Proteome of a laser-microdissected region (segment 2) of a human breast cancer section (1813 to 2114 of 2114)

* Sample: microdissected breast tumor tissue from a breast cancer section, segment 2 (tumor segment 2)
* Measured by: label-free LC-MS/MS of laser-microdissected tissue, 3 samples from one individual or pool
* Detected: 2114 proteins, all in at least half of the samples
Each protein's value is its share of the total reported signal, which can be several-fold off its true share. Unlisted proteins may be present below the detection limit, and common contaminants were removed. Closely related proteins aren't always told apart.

* ARHGEF1, Rho guanine nucleotide exchange factor 1	17 ppm
* IKBIP, Inhibitor of nuclear factor kappa-B kinase-interacting protein	17 ppm
* NDUFA12, NADH dehydrogenase [ubiquinone] 1 alpha subcomplex subunit 12	17 ppm
* PGLYRP2, N-acetylmuramoyl-L-alanine amidase	17 ppm
* SP110, Sp110 nuclear body protein	17 ppm
* NHLRC2, NHL repeat-containing protein 2	17 ppm
* MYO18A, Unconventional myosin-XVIIIa	17 ppm
* SRSF11, Serine/arginine-rich splicing factor 11	17 ppm
* NPLOC4, Nuclear protein localization protein 4 homolog	17 ppm
* C1S, Complement C1s subcomponent	17 ppm
* MAOA, Amine oxidase [flavin-containing] A	17 ppm
* CHMP6, Charged multivesicular body protein 6	17 ppm
* CAB39, Calcium-binding protein 39	17 ppm
* ARFGEF1, Brefeldin A-inhibited guanine nucleotide-exchange protein 1	17 ppm
* ABHD10, Palmitoyl-protein thioesterase ABHD10, mitochondrial	16 ppm
* RHOT2, Mitochondrial Rho GTPase 2	16 ppm
* SKIC3, Superkiller complex protein 3	16 ppm
* PSMB6, Proteasome subunit beta type-6	16 ppm
* PEX19, Peroxisomal biogenesis factor 19	16 ppm
* ANK3, Ankyrin-3	16 ppm
* RMND1, Required for meiotic nuclear division protein 1 homolog	16 ppm
* SORBS3, Vinexin	16 ppm
* NAA15, N-alpha-acetyltransferase 15, NatA auxiliary subunit	16 ppm
* RALB, Ras-related protein Ral-B	16 ppm
* SPARC, SPARC	16 ppm
* GSDMA, Gasdermin-A	16 ppm
* CISD2, CDGSH iron-sulfur domain-containing protein 2	16 ppm
* CDC5L, Cell division cycle 5-like protein	16 ppm
* IRGQ, Immunity-related GTPase family Q protein	16 ppm
* TCEAL6/TCEAL3/TCEAL5, Transcription elongation factor A protein-like 6	16 ppm
* PNPT1, Polyribonucleotide nucleotidyltransferase 1, mitochondrial	16 ppm
* CPA4, Carboxypeptidase A4	16 ppm
* PUDP, Pseudouridine-5'-phosphatase	16 ppm
* LYPLA2, Acyl-protein thioesterase 2	16 ppm
* LGMN, Legumain	16 ppm
* CDK2/CDK1/CDK3, Cyclin-dependent kinase 2	16 ppm
* FNTB, Protein farnesyltransferase subunit beta	15 ppm
* TOM1, Target of Myb1 membrane trafficking protein	15 ppm
* COL15A1, Collagen alpha-1(XV) chain	15 ppm
* UBXN4, UBX domain-containing protein 4	15 ppm
* SEC24A, Protein transport protein Sec24A	15 ppm
* DSG2, Desmoglein-2	15 ppm
* ADK, Adenosine kinase	15 ppm
* ARFGEF3, Brefeldin A-inhibited guanine nucleotide-exchange protein 3	15 ppm
* SLC25A4, ADP/ATP translocase 1	15 ppm
* ABHD16A, Phosphatidylserine lipase ABHD16A	15 ppm
* ADSL, Adenylosuccinate lyase	15 ppm
* CARM1, Histone-arginine methyltransferase CARM1	15 ppm
* OLFML1, Olfactomedin-like protein 1	15 ppm
* RAB27B, Ras-related protein Rab-27B	15 ppm
* PPP1R12A, Protein phosphatase 1 regulatory subunit 12A	15 ppm
* TRAPPC3, Trafficking protein particle complex subunit 3	15 ppm
* NDUFB3, NADH dehydrogenase [ubiquinone] 1 beta subcomplex subunit 3	15 ppm
* NPNT, Nephronectin	15 ppm
* BDH1, D-beta-hydroxybutyrate dehydrogenase, mitochondrial	15 ppm
* CUL4B, Cullin-4B	15 ppm
* SEC11A, Signal peptidase complex catalytic subunit SEC11A	15 ppm
* CHP1, Calcineurin B homologous protein 1	15 ppm
* POLR2H, DNA-directed RNA polymerases I, II, and III subunit RPABC3	15 ppm
* UBE2H, Ubiquitin-conjugating enzyme E2 H	15 ppm
* CKMT1A, Creatine kinase U-type, mitochondrial	14 ppm
* GNA13, Guanine nucleotide-binding protein subunit alpha-13	14 ppm
* SNRPF, Small nuclear ribonucleoprotein F	14 ppm
* RIC8A, Chaperone Ric-8A	14 ppm
* DRG1, Developmentally-regulated GTP-binding protein 1	14 ppm
* MOB1A/MOB1B, MOB kinase activator 1A	14 ppm
* FHL2, Four and a half LIM domains protein 2	14 ppm
* MTARC2, Mitochondrial amidoxime reducing component 2	14 ppm
* ITPR2, Inositol 1,4,5-trisphosphate-gated calcium channel ITPR2	14 ppm
* NASP, Nuclear autoantigenic sperm protein	14 ppm
* GGPS1, Geranylgeranyl pyrophosphate synthase	14 ppm
* NEDD8, Ubiquitin-like protein NEDD8	14 ppm
* COPS5, COP9 signalosome complex subunit 5	14 ppm
* AFDN, Afadin	14 ppm
* SRC, Proto-oncogene tyrosine-protein kinase Src	14 ppm
* VWF, von Willebrand factor	14 ppm
* LIMS1/LIMS2, LIM and senescent cell antigen-like-containing domain protein 1	14 ppm
* SFN, 14-3-3 protein sigma	14 ppm
* RAB9A, Ras-related protein Rab-9A	13 ppm
* STT3B, Dolichyl-diphosphooligosaccharide--protein glycosyltransferase subunit STT3B	13 ppm
* TOR1AIP2, Torsin-1A-interacting protein 2	13 ppm
* ESYT2, Extended synaptotagmin-2	13 ppm
* ALDH4A1, Delta-1-pyrroline-5-carboxylate dehydrogenase, mitochondrial	13 ppm
* LSM3, U6 snRNA-associated Sm-like protein LSm3	13 ppm
* CKAP5, Cytoskeleton-associated protein 5	13 ppm
* MICAL1, [F-actin]-monooxygenase MICAL1	13 ppm
* DCPS, m7GpppX diphosphatase	13 ppm
* TAOK3/TAOK1, Serine/threonine-protein kinase TAO3	13 ppm
* LAMTOR5, Ragulator complex protein LAMTOR5	13 ppm
* PTRH2, Peptidyl-tRNA hydrolase 2, mitochondrial	13 ppm
* CASP3, Caspase-3	13 ppm
* SLC27A4, Long-chain fatty acid transport protein 4	13 ppm
* C6, Complement component C6	13 ppm
* COL11A1, Collagen alpha-1(XI) chain	13 ppm
* HGD, Homogentisate 1,2-dioxygenase	13 ppm
* MAP1S, Microtubule-associated protein 1S	13 ppm
* NUP54, Nucleoporin p54	13 ppm
* CCAR1, Cell division cycle and apoptosis regulator protein 1	13 ppm
* DEGS1, Sphingolipid delta(4)-desaturase DES1	13 ppm
* SMARCA2/SMARCA4, SWI/SNF-related matrix-associated actin-dependent regulator of chromatin subfamily A member 2	13 ppm
* TAF15, TATA-binding protein-associated factor 2N	13 ppm
* RPL22L1, Ribosomal protein eL22-like	13 ppm
* YTHDF3, YTH domain-containing family protein 3	13 ppm
* TMED3, Transmembrane emp24 domain-containing protein 3	13 ppm
* CZIB, CXXC motif containing zinc binding protein	13 ppm
* HDGFL2, Hepatoma-derived growth factor-related protein 2	13 ppm
* DTX3L, E3 ubiquitin-protein ligase DTX3L	13 ppm
* STX5, Syntaxin-5	13 ppm
* BSG, Basigin	13 ppm
* BPNT2, Golgi-resident adenosine 3',5'-bisphosphate 3'-phosphatase	13 ppm
* LMO7, LIM domain only protein 7	13 ppm
* SAMD9L, Sterile alpha motif domain-containing protein 9-like	12 ppm
* MAPK13, Mitogen-activated protein kinase 13	12 ppm
* CROT, Peroxisomal carnitine O-octanoyltransferase	12 ppm
* TGOLN2, Trans-Golgi network integral membrane protein 2	12 ppm
* ORM2, Alpha-1-acid glycoprotein 2	12 ppm
* POLR2B, DNA-directed RNA polymerase II subunit RPB2	12 ppm
* SERPINA6, Corticosteroid-binding globulin	12 ppm
* PTP4A2/PTP4A1, Protein tyrosine phosphatase type IVA 2	12 ppm
* GIGYF2, GRB10-interacting GYF protein 2	12 ppm
* TOMM22, Mitochondrial import receptor subunit TOM22 homolog	12 ppm
* NDRG3, Protein NDRG3	12 ppm
* GUSB, Beta-glucuronidase	12 ppm
* NFU1, NFU1 iron-sulfur cluster scaffold homolog, mitochondrial	12 ppm
* TES, Testin	12 ppm
* FERMT2, Fermitin family homolog 2	12 ppm
* VPS29, Vacuolar protein sorting-associated protein 29	12 ppm
* MAPK14, Mitogen-activated protein kinase 14	12 ppm
* NIF3L1, NIF3-like protein 1	12 ppm
* UFSP2, Ufm1-specific protease 2	12 ppm
* EIF2B4, Translation initiation factor eIF2B subunit delta	11 ppm
* BACC1, BPTF-associated chromatin complex component 1	11 ppm
* PLEKHF2, Pleckstrin homology domain-containing family F member 2	11 ppm
* SLC27A3, Long-chain fatty acid transport protein 3	11 ppm
* FUCA1, Tissue alpha-L-fucosidase	11 ppm
* CSNK1A1/CSNK1A1L, Casein kinase I isoform alpha	11 ppm
* ACOT9, Acyl-coenzyme A thioesterase 9, mitochondrial	11 ppm
* HLA-DPB1, HLA class II histocompatibility antigen, DP beta 1 chain	11 ppm
* DNAJA4, DnaJ homolog subfamily A member 4	11 ppm
* RAP2B, Ras-related protein Rap-2b	11 ppm
* NHP2, H/ACA ribonucleoprotein complex subunit 2	11 ppm
* STIM1, Stromal interaction molecule 1	11 ppm
* NFKB1, Nuclear factor NF-kappa-B p105 subunit	11 ppm
* NUDT12, NAD-capped RNA hydrolase NUDT12	11 ppm
* NUDT2, Bis(5'-nucleosyl)-tetraphosphatase [asymmetrical]	11 ppm
* PLBD1, Phospholipase B-like 1	11 ppm
* ELMOD2, ELMO domain-containing protein 2	11 ppm
* RAB3GAP2, Rab3 GTPase-activating protein non-catalytic subunit	11 ppm
* CLIP1, CAP-Gly domain-containing linker protein 1	11 ppm
* DHX29, ATP-dependent RNA helicase DHX29	11 ppm
* STRN, Striatin	10 ppm
* EPS15, Epidermal growth factor receptor substrate 15	10 ppm
* PGAM5, Serine/threonine-protein phosphatase PGAM5, mitochondrial	10 ppm
* SKIC2, Superkiller complex protein 2	10 ppm
* SRXN1, Sulfiredoxin-1	10 ppm
* RAB35, Ras-related protein Rab-35	10 ppm
* NRBP1, Nuclear receptor-binding protein	10 ppm
* GALC, Galactocerebrosidase	10 ppm
* C2, Complement C2	10 ppm
* MPST, 3-mercaptopyruvate sulfurtransferase	10 ppm
* ADPGK, ADP-dependent glucokinase	10 ppm
* SERPIND1, Heparin cofactor 2	10 ppm
* HERC6, Probable E3 ubiquitin-protein ligase HERC6	10 ppm
* ACOT7, Cytosolic acyl coenzyme A thioester hydrolase	10 ppm
* IRF9, Interferon regulatory factor 9	10 ppm
* PMPCB, Mitochondrial-processing peptidase subunit beta	10 ppm
* EXOC4, Exocyst complex component 4	10 ppm
* OVCA2, Esterase OVCA2	10 ppm
* ITGB2, Integrin beta-2	10 ppm
* SH3GL1, Endophilin-A2	10 ppm
* ACAT2, Acetyl-CoA acetyltransferase, cytosolic	10 ppm
* ARIH1, E3 ubiquitin-protein ligase ARIH1	9.8 ppm
* OGA, Protein O-GlcNAcase	9.8 ppm
* HM13, Signal peptide peptidase	9.7 ppm
* CHCHD2/CHCHD2P9, Coiled-coil-helix-coiled-coil-helix domain-containing protein 2	9.7 ppm
* AFM, Afamin	9.6 ppm
* AP3D1, AP-3 complex subunit delta-1	9.5 ppm
* MIA3, Transport and Golgi organization protein 1 homolog	9.5 ppm
* USP15, Ubiquitin carboxyl-terminal hydrolase 15	9.5 ppm
* HS1BP3, HCLS1-binding protein 3	9.4 ppm
* CTHRC1, Collagen triple helix repeat-containing protein 1	9.3 ppm
* PDCD10, Programmed cell death protein 10	9.3 ppm
* SULT1A3/SULT1A4, Sulfotransferase 1A3	9.2 ppm
* RETREG3, Reticulophagy regulator 3	9.1 ppm
* GOSR1, Golgi SNAP receptor complex member 1	9.1 ppm
* LAMTOR2, Ragulator complex protein LAMTOR2	8.9 ppm
* EIF2B1, Translation initiation factor eIF2B subunit alpha	8.9 ppm
* DHRS7B, Dehydrogenase/reductase SDR family member 7B	8.8 ppm
* PITRM1, Presequence protease, mitochondrial	8.8 ppm
* GAK, Cyclin-G-associated kinase	8.8 ppm
* GPX8, Probable glutathione peroxidase 8	8.8 ppm
* WDFY1, WD repeat and FYVE domain-containing protein 1	8.8 ppm
* HELZ2, 3'-5' exoribonuclease HELZ2	8.7 ppm
* ESR1, Estrogen receptor	8.7 ppm
* PTRHD1, Putative peptidyl-tRNA hydrolase PTRHD1	8.6 ppm
* TBC1D9B, TBC1 domain family member 9B	8.6 ppm
* THSD4, Thrombospondin type-1 domain-containing protein 4	8.6 ppm
* TECR, Very-long-chain enoyl-CoA reductase	8.5 ppm
* SURF4, Surfeit locus protein 4	8.5 ppm
* BRCC3, Lys-63-specific deubiquitinase BRCC36	8.5 ppm
* GGH, Gamma-glutamyl hydrolase	8.4 ppm
* STXBP3, Syntaxin-binding protein 3	8.4 ppm
* EVPL, Envoplakin	8.3 ppm
* PPP6C, Serine/threonine-protein phosphatase 6 catalytic subunit	8.3 ppm
* HAT1, Histone acetyltransferase type B catalytic subunit	8.3 ppm
* DAG1, Dystroglycan 1	8.2 ppm
* PLOD1, Procollagen-lysine,2-oxoglutarate 5-dioxygenase 1	8.1 ppm
* WDR77, Methylosome protein WDR77	7.9 ppm
* SEPTIN6, Septin-6	7.9 ppm
* ATP2C1, Calcium-transporting ATPase type 2C member 1	7.9 ppm
* TFAM, Transcription factor A, mitochondrial	7.8 ppm
* SERPINF2, Alpha-2-antiplasmin	7.8 ppm
* VPS45, Vacuolar protein sorting-associated protein 45	7.8 ppm
* CTNNBL1, Beta-catenin-like protein 1	7.7 ppm
* IPO9, Importin-9	7.7 ppm
* STRN3, Striatin-3	7.7 ppm
* APPL2, DCC-interacting protein 13-beta	7.6 ppm
* C8B, Complement component C8 beta chain	7.6 ppm
* WBP2, WW domain-binding protein 2	7.6 ppm
* LAMTOR3, Ragulator complex protein LAMTOR3	7.5 ppm
* ANKRD22, Ankyrin repeat domain-containing protein 22	7.5 ppm
* MFGE8, Lactadherin	7.5 ppm
* MRI1, Methylthioribose-1-phosphate isomerase	7.5 ppm
* NDUFS6, NADH dehydrogenase [ubiquinone] iron-sulfur protein 6, mitochondrial	7.4 ppm
* LAMB1, Laminin subunit beta-1	7.4 ppm
* NDRG2, Protein NDRG2	7.3 ppm
* ACAD9, Complex I assembly factor ACAD9, mitochondrial	7.3 ppm
* MRPL49, Large ribosomal subunit protein mL49	7.3 ppm
* PXDN, Peroxidasin homolog	7.3 ppm
* RRP12, RRP12-like protein	7.2 ppm
* PREB, Guanine nucleotide-exchange factor SEC12	7.2 ppm
* CRYBG1, Beta/gamma crystallin domain-containing protein 1	7 ppm
* ARMCX1, Armadillo repeat-containing X-linked protein 1	7 ppm
* FAP, Prolyl endopeptidase FAP	6.9 ppm
* PECR, Peroxisomal trans-2-enoyl-CoA reductase	6.9 ppm
* ZNF185, Zinc finger protein 185	6.9 ppm
* IAH1, Isoamyl acetate-hydrolyzing esterase 1 homolog	6.8 ppm
* PMPCA, Mitochondrial-processing peptidase subunit alpha	6.8 ppm
* AMDHD2, N-acetylglucosamine-6-phosphate deacetylase	6.8 ppm
* RAD21, Double-strand-break repair protein rad21 homolog	6.8 ppm
* PDS5A, Sister chromatid cohesion protein PDS5 homolog A	6.8 ppm
* FECH, Ferrochelatase, mitochondrial	6.7 ppm
* HERC4, Probable E3 ubiquitin-protein ligase HERC4	6.7 ppm
* KIAA1217, Sickle tail protein homolog	6.6 ppm
* LRRC1, Leucine-rich repeat-containing protein 1	6.5 ppm
* FKBP9, Peptidyl-prolyl cis-trans isomerase FKBP9	6.4 ppm
* IGKV3-15/IGKV3D-15/IGKV3-7/…, Immunoglobulin kappa variable 3-15	6.3 ppm
* BAZ1B, Tyrosine-protein kinase BAZ1B	6.2 ppm
* RAB5B, Ras-related protein Rab-5B	6.2 ppm
* SEPTIN10, Septin-10	6.2 ppm
* PPP1R13L, RelA-associated inhibitor	6.2 ppm
* SERPINA4, Kallistatin	6.2 ppm
* UBE2G2, Ubiquitin-conjugating enzyme E2 G2	6.1 ppm
* ALOXE3, Hydroperoxide isomerase ALOXE3	6 ppm
* CUTA, Protein CutA	6 ppm
* POFUT1, GDP-fucose protein O-fucosyltransferase 1	6 ppm
* GNL3, Guanine nucleotide-binding protein-like 3	6 ppm
* NRDC, Nardilysin	6 ppm
* PXN, Paxillin	6 ppm
* COL18A1, Collagen alpha-1(XVIII) chain	5.9 ppm
* RRAGA/RRAGB, Ras-related GTP-binding protein A	5.7 ppm
* ATP2B4/ATP2B1, Plasma membrane calcium-transporting ATPase 4	5.7 ppm
* BPHL, Serine hydrolase BPHL	5.6 ppm
* MLF2, Myeloid leukemia factor 2	5.4 ppm
* ITPR3, Inositol 1,4,5-trisphosphate-gated calcium channel ITPR3	5.4 ppm
* CLEC11A, C-type lectin domain family 11 member A	5.3 ppm
* DLGAP4, Disks large-associated protein 4	5.3 ppm
* STAT6, Signal transducer and activator of transcription 6	5.3 ppm
* HMGCL, Hydroxymethylglutaryl-CoA lyase, mitochondrial	5.2 ppm
* CD163, Scavenger receptor cysteine-rich type 1 protein M130	5.1 ppm
* MTREX, Exosome RNA helicase MTR4	4.8 ppm
* FAM83H, Protein FAM83H	4.8 ppm
* GLIPR2, Golgi-associated plant pathogenesis-related protein 1	4.8 ppm
* EPS8L1, Epidermal growth factor receptor kinase substrate 8-like protein 1	4.8 ppm
* ISLR, Immunoglobulin superfamily containing leucine-rich repeat protein	4.8 ppm
* SERPINA12, Serpin A12	4.7 ppm
* TCEAL4/TCEAL2, Transcription elongation factor A protein-like 4	4.7 ppm
* KLKB1, Plasma kallikrein	4.7 ppm
* SRPX, Sushi repeat-containing protein SRPX	4.6 ppm
* FABP3, Fatty acid-binding protein, heart	4.5 ppm
* MRPL44, Large ribosomal subunit protein mL44	4.5 ppm
* C11orf54, Ester hydrolase C11orf54	4.4 ppm
* ICAM1, Intercellular adhesion molecule 1	4.2 ppm
* CFI, Complement factor I	4.2 ppm
* GALNT2, Polypeptide N-acetylgalactosaminyltransferase 2	4.1 ppm
* PIP4K2A/PIP4K2B, Phosphatidylinositol 5-phosphate 4-kinase type-2 alpha	4 ppm
* IL16, Pro-interleukin-16	4 ppm
* IL18, Interleukin-18	3.9 ppm
* STK10, Serine/threonine-protein kinase 10	3.9 ppm
* RAC2, Ras-related C3 botulinum toxin substrate 2	3.9 ppm
* GDPD3, Lysophospholipase D GDPD3	3.8 ppm
* HDAC1, Histone deacetylase 1	3.8 ppm
* HTATIP2, Protein HTATIP2	3.6 ppm
* ACSS3, Acyl-CoA synthetase short-chain family member 3, mitochondrial	3.3 ppm
* LGALSL, Galectin-related protein	3 ppm
* GBA1, Lysosomal acid glucosylceramidase	2.9 ppm
* MFAP4, Microfibril-associated glycoprotein 4	2.7 ppm
* SDR16C5, Epidermal retinol dehydrogenase 2	2.7 ppm
* SELENOT, Thioredoxin reductase-like selenoprotein T	2.5 ppm
* HMOX1, Heme oxygenase 1	2.4 ppm
* ATP6V0A1, V-type proton ATPase 116 kDa subunit a 1	2.3 ppm
* MYO1G, Unconventional myosin-Ig	2 ppm